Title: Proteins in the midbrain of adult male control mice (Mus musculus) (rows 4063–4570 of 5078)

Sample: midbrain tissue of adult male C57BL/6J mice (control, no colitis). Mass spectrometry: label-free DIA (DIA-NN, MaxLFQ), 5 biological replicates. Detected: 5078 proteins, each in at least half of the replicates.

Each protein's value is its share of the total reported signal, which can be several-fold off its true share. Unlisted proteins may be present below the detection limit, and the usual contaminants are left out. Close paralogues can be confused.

• Nkrf [Q8BY02]	10 ppm
• Nherf2 [Q9JHL1]	10 ppm
• Arhgef26 [D3YYY8]	10 ppm
• Gpatch11 [Q3UFS4]	10 ppm
• Efhd1 [Q9D4J1]	10 ppm
• Fads1 [Q920L1]	10 ppm
• Tbl1xr1 [Q8BHJ5]	10 ppm
• Bbs2 [Q9CWF6]	10 ppm
• Sorcs2 [Q9EPR5]	10 ppm
• Mcc [E9PWI3]	10 ppm
• Tlk2 [O55047]	10 ppm
• Lgi2 [Q8K4Z0]	10 ppm
• Dhx57 [Q6P5D3]	10 ppm
• Slc16a1 [P53986]	10 ppm
• Cdc42ep1 [Q91W92]	10 ppm
• Svip [Q3UZP4]	10 ppm
• Mrps9 [Q9D7N3]	10 ppm
• Slc22a23 [Q3UHH2]	10 ppm
• Ebf3 [O08791]	10 ppm
• Senp3 [Q9EP97]	10 ppm
• Zdbf2 [Q5SS00]	10 ppm
• Magee2 [Q52KG3]	10 ppm
• Habp4 [Q9JKS5]	10 ppm
• Akap8 [Q9DBR0]	10 ppm
• Commd8 [Q9CZG3]	10 ppm
• Lipt1 [Q8VCM4]	10 ppm
• Khnyn [Q80U38]	10 ppm
• Stat2 [Q9WVL2]	10 ppm
• Pm20d2 [A3KG59]	9.9 ppm
• Cep97 [Q9CZ62]	9.9 ppm
• Nyap1 [Q6PFX7]	9.9 ppm
• Dpcd [Q8BPA8]	9.9 ppm
• Plxna1 [P70206]	9.9 ppm
• Mtcl1 [Q3UHU5]	9.9 ppm
• Vps37a [Q8CHS8]	9.9 ppm
• Bag3 [Q9JLV1]	9.9 ppm
• Ttc5 [Q99LG4]	9.9 ppm
• Pir [Q9D711]	9.8 ppm
• Wdr12 [Q9JJA4]	9.8 ppm
• Pank2 [Q7M753]	9.8 ppm, seen in 3 of 5
• Vcpkmt [Q8C436]	9.8 ppm
• Rad50 [P70388]	9.8 ppm
• Sap30bp [Q02614]	9.8 ppm
• Cbr2 [P08074]	9.8 ppm
• Lrrc8a [Q80WG5]	9.8 ppm
• Herc3 [A6H6S0]	9.8 ppm
• Mre11 [Q61216]	9.8 ppm
• Erc2 [Q6PH08]	9.8 ppm
• Zmym4 [A2A791]	9.8 ppm
• Gtf3c3 [Q3TMP1]	9.7 ppm
• Pml [Q60953]	9.7 ppm
• Ppp2r2c [Q8BG02]	9.7 ppm
• RO60 [O08848]	9.7 ppm
• Prp4k [Q61136]	9.7 ppm
• Syndig1 [A2ANU3]	9.7 ppm
• Abhd3 [Q91ZH7]	9.7 ppm
• Pnn [O35691]	9.7 ppm
• Paxbp1 [P58501]	9.7 ppm
• Dbr1 [Q923B1]	9.7 ppm
• Arsa [P50428]	9.7 ppm, seen in 4 of 5
• Cd200 [O54901]	9.7 ppm
• Ube2f [Q9CY34]	9.7 ppm
• Gstm7 [Q80W21]	9.7 ppm
• Mfsd6 [Q8CBH5]	9.6 ppm, seen in 4 of 5
• Atp6ap2 [Q9CYN9]	9.6 ppm
• Cds1 [P98191]	9.6 ppm
• Cdh10 [P70408]	9.6 ppm
• Mrpl16 [Q99N93]	9.6 ppm
• Tnrc6a [Q3UHK8]	9.6 ppm
• Otud7b [B2RUR8]	9.6 ppm
• Tmco1 [Q921L3]	9.6 ppm
• Mid1ip1 [Q9CQ20]	9.6 ppm
• Uck2 [Q99PM9]	9.6 ppm
• Aven [Q9D9K3]	9.6 ppm
• Ptpn12 [P35831]	9.6 ppm
• Arhgef10l [A2AWP8]	9.6 ppm
• Plod1 [Q9R0E2]	9.6 ppm
• Cnksr2 [Q80YA9]	9.6 ppm
• Lrrc14 [Q8VC16]	9.5 ppm
• Pde4dip [Q80YT7]	9.5 ppm
• Micall1 [Q8BGT6]	9.5 ppm
• Sec63 [Q8VHE0]	9.5 ppm
• Prorsd1 [Q9D820]	9.5 ppm
• Jph3 [Q9ET77]	9.5 ppm
• Brd8 [Q8R3B7]	9.5 ppm
• Crybb1 [Q9WVJ5]	9.5 ppm
• Smyd3 [Q9CWR2]	9.5 ppm
• Ufsp2 [Q99K23]	9.5 ppm
• Abhd6 [Q8R2Y0]	9.5 ppm
• Pcdh9 [A0A0A6YWY8]	9.4 ppm
• Eloa [Q8CB77]	9.4 ppm
• Scly [Q9JLI6]	9.4 ppm
• Nhlrc3 [Q8CCH2]	9.4 ppm
• Arhgap39 [P59281]	9.4 ppm
• Trim24 [Q64127]	9.4 ppm
• Bscl2 [Q9Z2E9]	9.4 ppm
• Med1 [Q925J9]	9.4 ppm
• Dusp23 [Q6NT99]	9.4 ppm
• Ptprs [B0V2N1]	9.4 ppm
• Ift46 [Q9DB07]	9.4 ppm
• Gtf3c1 [Q8K284]	9.3 ppm
• Tbc1d1 [Q60949]	9.3 ppm
• Mrtfa [Q8K4J6]	9.3 ppm
• Slc4a3 [P16283]	9.3 ppm
• Adgrl1 [Q80TR1]	9.3 ppm
• Phykpl [Q8R1K4]	9.3 ppm
• Kank3 [Q9Z1P7]	9.3 ppm
• Nbas [E9Q411]	9.3 ppm
• Alkbh5 [Q3TSG4]	9.2 ppm
• Gtf2f1 [Q3THK3]	9.2 ppm
• Prpf40b [Q80W14]	9.2 ppm
• Xab2 [Q9DCD2]	9.2 ppm
• Myo9b [Q9QY06]	9.2 ppm
• Lrrfip2 [Q91WK0]	9.2 ppm
• Psd3 [Q2PFD7]	9.2 ppm
• Dhx38 [Q80X98]	9.2 ppm
• Luc7l3 [Q5SUF2]	9.2 ppm
• Plxnb1 [Q8CJH3]	9.2 ppm
• Pcm1 [Q9R0L6]	9.2 ppm
• Fbxo42 [Q6PDJ6]	9.2 ppm
• Ubr5 [Q80TP3]	9.2 ppm
• Gbp9 [Q8BTS3]	9.1 ppm
• Ces1c [P23953]	9.1 ppm
• Dhx36 [Q8VHK9]	9.1 ppm
• Srsf9 [Q9D0B0]	9.1 ppm
• Ppil4 [Q9CXG3]	9.1 ppm
• Fhl3 [Q9R059]	9.1 ppm
• Las1l [A2BE28]	9.1 ppm
• Vps41 [Q5KU39]	9.1 ppm
• Frmd4a [Q8BIE6]	9.1 ppm
• Kdm1a [Q6ZQ88]	9.1 ppm
• Zbtb7a [O88939]	9.1 ppm
• Magi3 [Q9EQJ9]	9.1 ppm
• Grb14 [Q9JLM9]	9.1 ppm
• Nid1 [P10493]	9.1 ppm
• Atg2a [Q6P4T0]	9.1 ppm
• Ago3 [Q8CJF9]	9.1 ppm
• Htatip2 [Q9Z2G9]	9.1 ppm
• Rbm27 [Q5SFM8]	9.1 ppm
• Pgap1 [Q3UUQ7]	9.1 ppm
• Gorasp2 [Q99JX3]	9.1 ppm
• Prkci [Q62074]	9.1 ppm
• Nptx2 [O70340]	9.1 ppm
• Abi3 [Q8BYZ1]	9.1 ppm
• Hpx [Q91X72]	9 ppm
• Ptgr3 [Q8BGC4]	9 ppm
• Arl6 [O88848]	9 ppm, seen in 4 of 5
• Gatad2b [Q8VHR5]	9 ppm
• Lsm2 [O35900]	9 ppm
• Slc24a4 [Q8CGQ8]	9 ppm, seen in 4 of 5
• Fbxo10 [Q7TQF2]	9 ppm
• Glcci1 [Q8K3I9]	9 ppm
• Top2b [Q64511]	9 ppm
• Skt [A2AQ25]	9 ppm
• Cyb5r1 [Q9DB73]	9 ppm
• Mrto4 [Q9D0I8]	9 ppm
• Dgcr8 [Q9EQM6]	9 ppm
• Tex10 [Q3URQ0]	9 ppm, seen in 4 of 5
• Fars2 [Q99M01]	9 ppm
• Jakmip2 [D3YXK0]	9 ppm
• Nat2 [P50295]	8.9 ppm
• Ciao3 [Q7TMW6]	8.9 ppm
• Cpne9 [Q1RLL3]	8.9 ppm
• L3hypdh [Q9CXA2]	8.9 ppm
• Rab30 [Q923S9]	8.9 ppm, seen in 4 of 5
• Raver1 [Q9CW46]	8.9 ppm, seen in 4 of 5
• Sec61a1 [P61620]	8.9 ppm, seen in 4 of 5
• Mbd3 [Q9Z2D8]	8.9 ppm
• Epb41 [P48193]	8.9 ppm
• Guf1 [Q8C3X4]	8.9 ppm
• Ubxn2b [Q0KL01]	8.9 ppm
• Prr36 [E9PV26]	8.9 ppm
• Ecsit [Q9QZH6]	8.9 ppm
• Mtr [A6H5Y3]	8.9 ppm
• Xrcc4 [Q924T3]	8.9 ppm
• Celf4 [Q7TSY6]	8.9 ppm, seen in 4 of 5
• Npepl1 [Q6NSR8]	8.9 ppm, seen in 4 of 5
• Qtrt2 [B8ZXI1]	8.8 ppm
• Cwc15 [Q9JHS9]	8.8 ppm
• Golga5 [Q9QYE6]	8.8 ppm
• Ttc9b [Q9D6E4]	8.8 ppm
• Igsf21 [Q7TNR6]	8.8 ppm
• Nosip [Q9D6T0]	8.8 ppm
• Ric8b [Q80XE1]	8.8 ppm, seen in 3 of 5
• Phka2 [Q8BWJ3]	8.8 ppm
• Vrk1 [Q80X41]	8.7 ppm
• Tsfm [Q9CZR8]	8.7 ppm
• Rpp25 [Q91WE3]	8.7 ppm, seen in 4 of 5
• Snx19 [Q6P4T1]	8.7 ppm
• Ankrd50 [F7BE84]	8.7 ppm
• Slc9a1 [Q61165]	8.7 ppm
• Ppie [Q9QZH3]	8.7 ppm
• Abcd3 [P55096]	8.7 ppm
• Usp38 [Q8BW70]	8.7 ppm
• Arhgef40 [Q3UPH7]	8.7 ppm
• Prkab1 [Q9R078]	8.7 ppm
• Dcun1d5 [Q9CXV9]	8.7 ppm
• Snx24 [Q9CRB0]	8.6 ppm
• Sdf4 [Q61112]	8.6 ppm
• B3galt6 [Q91Z92]	8.6 ppm
• Mto1 [Q923Z3]	8.6 ppm
• Caskin2 [Q8VHK1]	8.6 ppm
• Stxbp5l [Q5DQR4]	8.6 ppm
• Wdsub1 [Q9D0I6]	8.6 ppm
• Psme4 [Q5SSW2]	8.5 ppm
• Matn4 [O89029]	8.5 ppm
• Wwc2 [Q6NXJ0]	8.5 ppm
• Cbfb [Q08024]	8.5 ppm
• Golga2 [Q921M4]	8.5 ppm
• Tacc2 [Q9JJG0]	8.4 ppm
• Zfyve9 [A2A8R0]	8.4 ppm
• Usp29 [Q9ES63]	8.4 ppm
• Prkca [P20444]	8.4 ppm
• C4b [P01029]	8.4 ppm, seen in 3 of 5
• Lzts3 [A2AHG0]	8.4 ppm, seen in 4 of 5
• Mtch2 [Q791V5]	8.4 ppm, seen in 4 of 5
• Cpt1a [P97742]	8.4 ppm
• Trip11 [E9Q512]	8.4 ppm
• Krt18 [P05784]	8.4 ppm
• Rrp9 [Q91WM3]	8.3 ppm
• Tdrd3 [Q91W18]	8.3 ppm
• Efr3b [Q6ZQ18]	8.3 ppm
• Ttc39a [A2ACP1]	8.3 ppm
• Dop1b [Q3UHQ6]	8.3 ppm
• Ccp110 [Q7TSH4]	8.3 ppm
• Mrpl24 [Q9CQ06]	8.3 ppm
• Neu1 [O35657]	8.3 ppm
• Uevld [Q3U1V6]	8.2 ppm
• Wdr41 [Q3UDP0]	8.2 ppm
• Gpx3 [P46412]	8.2 ppm
• Trub1 [Q8C0D0]	8.2 ppm
• Fen1 [P39749]	8.2 ppm
• Cetn3 [O35648]	8.2 ppm
• Gnl3l [Q6PGG6]	8.2 ppm
• Grsf1 [Q8C5Q4]	8.1 ppm
• Amotl1 [Q9D4H4]	8.1 ppm
• Usp48 [Q3V0C5]	8.1 ppm
• Dag1 [Q62165]	8.1 ppm
• Gatad2a [Q8CHY6]	8.1 ppm, seen in 4 of 5
• Clptm1l [Q8BXA5]	8.1 ppm
• Nptxr [Q99J85]	8.1 ppm, seen in 4 of 5
• Jmjd6 [Q9ERI5]	8.1 ppm
• Nek4 [Q9Z1J2]	8.1 ppm
• Fads2 [Q9Z0R9]	8.1 ppm
• Crybg3 [A0A338P6N4]	8.1 ppm
• Kalrn [A2CG49]	8.1 ppm
• Letm1 [Q9Z2I0]	8.1 ppm
• Ubqln4 [Q99NB8]	8.1 ppm
• Mdn1 [A2ANY6]	8 ppm
• Ccdc177 [Q3UHB8]	8 ppm, seen in 4 of 5
• Med23 [Q80YQ2]	8 ppm
• Acsl5 [Q8JZR0]	8 ppm
• Glyctk [Q8QZY2]	8 ppm
• Sorl1 [O88307]	8 ppm
• Bccip [Q9CWI3]	8 ppm
• Eif2ak4 [Q9QZ05]	8 ppm
• Glyr1 [Q922P9]	8 ppm
• Sel1l [Q9Z2G6]	8 ppm
• Phldb1 [Q6PDH0]	8 ppm
• Nxf1 [Q99JX7]	8 ppm
• Mrps7 [Q80X85]	8 ppm
• Snx11 [Q91WL6]	8 ppm
• Ggh [Q9Z0L8]	7.9 ppm
• Nwd2 [Q6P5U7]	7.9 ppm
• Colgalt1 [Q8K297]	7.9 ppm
• Kdm5c [P41230]	7.9 ppm
• Homer2 [Q9QWW1]	7.9 ppm
• Mrps21 [P58059]	7.9 ppm
• Ppfibp2 [O35711]	7.9 ppm
• Nans [Q99J77]	7.9 ppm
• Fchsd1 [Q6PFY1]	7.9 ppm
• Map3k20 [Q9ESL4]	7.9 ppm
• Ap4e1 [Q80V94]	7.8 ppm
• Brap [Q99MP8]	7.8 ppm
• Pold2 [O35654]	7.8 ppm
• 2410002F23Rik [A0A087WSJ7]	7.8 ppm
• Spag7 [Q7TNE3]	7.8 ppm
• Sdc4 [O35988]	7.8 ppm
• Ntng1 [Q8R4G0]	7.8 ppm
• Coq4 [Q8BGB8]	7.8 ppm
• Zhx2 [Q8C0C0]	7.8 ppm
• Prodh [Q9WU79]	7.8 ppm
• Snph [Q80U23]	7.8 ppm
• Abca2 [P41234]	7.8 ppm
• Rnf31 [Q924T7]	7.8 ppm, seen in 4 of 5
• Brat1 [Q8C3R1]	7.8 ppm
• Ano10 [Q8BH79]	7.7 ppm
• Camta1 [A2A891]	7.7 ppm
• Htra1 [Q9R118]	7.7 ppm
• Maged2 [Q9ER67]	7.7 ppm
• Thada [A8C756]	7.7 ppm
• Sdsl [Q8R238]	7.7 ppm
• Brk1 [Q91VR8]	7.7 ppm
• Gtf3c2 [Q8BL74]	7.7 ppm
• Zc3h18 [Q0P678]	7.7 ppm
• Atad3a [Q925I1]	7.7 ppm, seen in 4 of 5
• Ppp1r13b [Q62415]	7.7 ppm
• Slc39a10 [Q6P5F6]	7.7 ppm, seen in 4 of 5
• Shb [Q6PD21]	7.7 ppm
• Slc27a3 [O88561]	7.7 ppm, seen in 4 of 5
• B4gat1 [Q8BWP8]	7.7 ppm
• Hapln3 [Q80WM5]	7.7 ppm
• Naglu [O88325]	7.7 ppm
• Traf2 [P39429]	7.6 ppm, seen in 4 of 5
• Akap6 [E9Q9K8]	7.6 ppm
• Ubl4a [P21126]	7.6 ppm
• Nop58 [Q6DFW4]	7.6 ppm
• Gbp3 [Q61107]	7.6 ppm
• Bcar3 [Q9QZK2]	7.6 ppm
• Sugp1 [Q8CH02]	7.6 ppm
• Mrps15 [Q9DC71]	7.6 ppm
• F3 [P20352]	7.6 ppm
• Sec14l1 [A8Y5H7]	7.6 ppm
• Nfix [P70257]	7.6 ppm
• Clstn3 [Q99JH7]	7.6 ppm
• Mib2 [Q8R516]	7.6 ppm
• Ace [P09470]	7.5 ppm
• Hykk [Q5U5V2]	7.5 ppm
• Clcc1 [Q99LI2]	7.5 ppm
• Ccdc186 [Q8C9S4]	7.5 ppm
• Fgf12 [P61329]	7.5 ppm
• Ndufaf5 [A2APY7]	7.5 ppm
• C3 [P01027]	7.5 ppm
• Dpyd [Q8CHR6]	7.5 ppm, seen in 4 of 5
• Ktn1 [Q61595]	7.4 ppm
• Cdk19 [Q8BWD8]	7.4 ppm
• Gtf3c5 [Q8R2T8]	7.4 ppm
• Fut8 [Q9WTS2]	7.4 ppm
• Rsrc1 [Q9DBU6]	7.4 ppm
• Dhx35 [A2ACQ1]	7.4 ppm
• Acss3 [Q14DH7]	7.4 ppm
• Prkg1 [P0C605]	7.4 ppm
• Naprt [Q8CC86]	7.4 ppm
• Nelfe [P19426]	7.4 ppm
• Dnajb14 [Q149L6]	7.4 ppm
• Cwf19l1 [Q8CI33]	7.4 ppm
• Dcc [P70211]	7.4 ppm
• Arhgef10 [Q8C033]	7.4 ppm
• Arhgap17 [Q3UIA2]	7.3 ppm
• Wdr82 [Q8BFQ4]	7.3 ppm
• Ncoa1 [P70365]	7.3 ppm
• Polr1d [P97304]	7.3 ppm
• Cpm [Q80V42]	7.3 ppm
• Ppp4r1 [Q8K2V1]	7.3 ppm
• Erbin [Q80TH2]	7.3 ppm
• Kctd6 [Q8BNL5]	7.3 ppm
• Gprin3 [Q8BWS5]	7.3 ppm
• Aifm1 [Q9Z0X1]	7.3 ppm
• Meis3 [P97368]	7.3 ppm, seen in 3 of 5
• Larp4b [Q6A0A2]	7.3 ppm
• Cand2 [Q6ZQ73]	7.3 ppm
• Spats2l [Q91WJ7]	7.3 ppm
• Kank1 [E9Q238]	7.3 ppm
• Paat [Q9D2Q3]	7.3 ppm
• Uri1 [Q3TLD5]	7.3 ppm
• Cic [Q924A2]	7.3 ppm
• Dnajc9 [Q91WN1]	7.2 ppm
• Spag1 [Q80ZX8]	7.2 ppm
• Kcna3 [P16390]	7.2 ppm
• Prex2 [Q3LAC4]	7.2 ppm
• Slain1 [Q68FF7]	7.2 ppm
• Mia3 [Q8BI84]	7.2 ppm, seen in 4 of 5
• Eef2k [O08796]	7.2 ppm
• Armcx2 [Q6A058]	7.2 ppm
• Tbc1d8b [A3KGB4]	7.1 ppm
• Sipa1l2 [Q80TE4]	7.1 ppm
• Dynll1/Dynll2 [P63168]	7.1 ppm, seen in 4 of 5
• Klhl42 [Q8BFQ9]	7.1 ppm
• Shank3 [Q4ACU6]	7.1 ppm
• Trak1 [Q6PD31]	7.1 ppm
• Agbl4 [Q09LZ8]	7.1 ppm
• Lrrc4b [P0C192]	7.1 ppm
• Mpdz [Q8VBX6]	7.1 ppm
• Zw10 [O54692]	7.1 ppm
• Casp9 [Q8C3Q9]	7 ppm
• Patl1 [Q3TC46]	7 ppm
• Txlng [Q8BHN1]	7 ppm
• Top2a [Q01320]	7 ppm
• Camkmt [Q3U2J5]	7 ppm
• Pcsk2 [P21661]	7 ppm
• Fuom [Q8R2K1]	7 ppm, seen in 3 of 5
• Clip4 [Q8CI96]	7 ppm
• Preb [Q9WUQ2]	7 ppm
• Slc25a25 [A2ASZ8]	7 ppm
• Golm2 [Q6P2L7]	7 ppm, seen in 4 of 5
• Mrpl46 [Q9EQI8]	7 ppm
• Mff [Q6PCP5]	7 ppm
• Sfxn1 [Q99JR1]	6.9 ppm
• Ctnnal1 [O88327]	6.9 ppm
• Ift70a2/Ift70a1/Ift70b [A2AKQ8]	6.9 ppm
• Snx13 [Q6PHS6]	6.9 ppm
• Pja1 [O55176]	6.9 ppm
• Ptpdc1 [Q6NZK8]	6.9 ppm
• Ints1 [Q6P4S8]	6.9 ppm
• Capn5 [O08688]	6.9 ppm, seen in 4 of 5
• Tnrc6b [Q8BKI2]	6.9 ppm
• Ids [Q08890]	6.9 ppm
• Nup50 [Q9JIH2]	6.9 ppm
• Efr3a [Q8BG67]	6.9 ppm, seen in 4 of 5
• Kctd10 [Q922M3]	6.9 ppm
• Ctc1 [Q5SUQ9]	6.9 ppm
• Syt17 [Q920M7]	6.9 ppm
• Unk [Q8BL48]	6.8 ppm
• Mettl3 [Q8C3P7]	6.8 ppm
• Tpd52l1 [O54818]	6.8 ppm
• Man2b1 [O09159]	6.8 ppm
• Plpp6 [Q9D4F2]	6.8 ppm
• Iqgap2 [Q3UQ44]	6.8 ppm
• Mier1 [Q5UAK0]	6.8 ppm
• Myo1e [E9Q634]	6.8 ppm
• Pafah1b2 [Q61206]	6.8 ppm, seen in 3 of 5
• Foxk2 [Q3UCQ1]	6.8 ppm, seen in 4 of 5
• Lztr1 [Q9CQ33]	6.8 ppm
• Rcbtb2 [Q99LJ7]	6.8 ppm
• Plxnb2 [B2RXS4]	6.8 ppm
• Dnajc11 [Q5U458]	6.8 ppm
• Tor1a [Q9ER39]	6.8 ppm, seen in 4 of 5
• Stx4 [P70452]	6.8 ppm
• Tfcp2 [Q9ERA0]	6.8 ppm, seen in 4 of 5
• Rgl2 [Q61193]	6.8 ppm, seen in 4 of 5
• Vezt [Q3ZK22]	6.8 ppm
• Qtrt1 [Q9JMA2]	6.7 ppm, seen in 3 of 5
• Rbm5 [Q91YE7]	6.7 ppm
• Bbs9 [Q811G0]	6.7 ppm
• Ints6 [Q6PCM2]	6.7 ppm
• Mtmr10 [Q7TPM9]	6.7 ppm
• Thoc2 [B1AZI6]	6.7 ppm
• Tubgcp5 [Q8BKN5]	6.7 ppm
• Mrps10 [Q80ZK0]	6.7 ppm
• Grm5 [Q3UVX5]	6.7 ppm
• Aldh1l2 [Q8K009]	6.7 ppm
• Zc3h14 [Q8BJ05]	6.7 ppm
• Nubpl [Q9CWD8]	6.7 ppm
• Rtl8b [Q9D1F0]	6.6 ppm
• Aff4 [Q9ESC8]	6.6 ppm
• Robo2 [Q7TPD3]	6.6 ppm
• Dmap1 [Q9JI44]	6.6 ppm
• Wdr24 [Q8CFJ9]	6.6 ppm, seen in 4 of 5
• Sez6 [Q7TSK2]	6.6 ppm
• R3hdm2 [Q80TM6]	6.6 ppm, seen in 4 of 5
• Ccsap [Q8QZT2]	6.6 ppm, seen in 4 of 5
• Rrp12 [Q6P5B0]	6.6 ppm
• Wac [Q924H7]	6.6 ppm
• Igkv9-124 [A0A075B5K2]	6.5 ppm, seen in 4 of 5
• Prkcz [Q02956]	6.5 ppm
• Morn4 [Q6PGF2]	6.5 ppm
• Cradd [O88843]	6.5 ppm, seen in 4 of 5
• Riox2 [Q8CD15]	6.5 ppm
• Acox3 [Q9EPL9]	6.5 ppm
• Nxn [P97346]	6.5 ppm
• Ephb3 [P54754]	6.5 ppm
• Nr2c2 [P49117]	6.4 ppm
• Itih5 [Q8BJD1]	6.4 ppm
• 4930402H24Rik [Q3V0A7]	6.4 ppm
• Parva [Q9EPC1]	6.4 ppm
• Frg1 [P97376]	6.4 ppm
• Klhl18 [E9Q4F2]	6.4 ppm
• Armc1 [Q9D7A8]	6.4 ppm
• Mepce [Q8K3A9]	6.4 ppm
• Pak5 [Q8C015]	6.4 ppm
• Stoml2 [Q99JB2]	6.4 ppm
• Cacna1e [Q61290]	6.4 ppm, seen in 4 of 5
• Serpinc1 [P32261]	6.4 ppm, seen in 4 of 5
• Ptpn4 [Q9WU22]	6.4 ppm
• Rbm28 [Q8CGC6]	6.4 ppm, seen in 3 of 5
• Rassf5 [Q5EBH1]	6.3 ppm
• Rasal2 [D3YUS5]	6.3 ppm
• Pdlim2 [Q8R1G6]	6.3 ppm, seen in 4 of 5
• Papola [Q61183]	6.3 ppm, seen in 4 of 5
• Ncoa2 [Q61026]	6.3 ppm
• F2 [P19221]	6.3 ppm, seen in 4 of 5
• Peg10 [Q7TN75]	6.3 ppm
• IntS13 [Q8QZV7]	6.3 ppm
• Rab22a [P35285]	6.3 ppm
• Cux1 [P53564]	6.3 ppm, seen in 4 of 5
• Ebna1bp2 [Q9D903]	6.3 ppm
• Apbb1ip [Q8R5A3]	6.3 ppm
• Kif3c [O35066]	6.3 ppm
• Rnf141 [Q99MB7]	6.3 ppm
• Kif13a [Q9EQW7]	6.3 ppm
• Med14 [A2ABV5]	6.3 ppm
• Kbtbd6 [A0A2I3BQ98]	6.2 ppm
• Fgd1 [P52734]	6.2 ppm, seen in 3 of 5
• Fam217b [A2AJW5]	6.2 ppm
• Snx25 [Q3ZT31]	6.2 ppm
• Gramd1b [Q80TI0]	6.2 ppm, seen in 4 of 5
• Lmo7 [E9PYF4]	6.2 ppm
• C2cd2 [E9Q3C1]	6.2 ppm
• Eps8l2 [Q99K30]	6.2 ppm
• Rigi [Q6Q899]	6.2 ppm, seen in 4 of 5
• Rusc1 [Q8BG26]	6.2 ppm
• Rbm6 [S4R1W5]	6.2 ppm, seen in 4 of 5
• Mcm3ap [Q9WUU9]	6.2 ppm, seen in 4 of 5
• Mapk12 [O08911]	6.2 ppm, seen in 4 of 5
• Ydjc [Q14BV6]	6.2 ppm
• Aifm3 [Q3TY86]	6.2 ppm
• Cdk17 [Q8K0D0]	6.1 ppm, seen in 4 of 5
• Rapgef3 [Q8VCC8]	6.1 ppm, seen in 4 of 5
• Rab40c [Q8VHQ4]	6.1 ppm, seen in 4 of 5
• Cbarp [Q66L44]	6.1 ppm
• Fem1aa [Q9Z2G1]	6.1 ppm
• Rabepk [Q8VCH5]	6.1 ppm, seen in 4 of 5
• Cdk1 [P11440]	6.1 ppm
• Stk10 [O55098]	6.1 ppm
• Atrx [Q61687]	6.1 ppm
• Nbeal1 [E9PYP2]	6.1 ppm
• Ddx20 [Q9JJY4]	6 ppm
• Meak7 [Q8K0P3]	6 ppm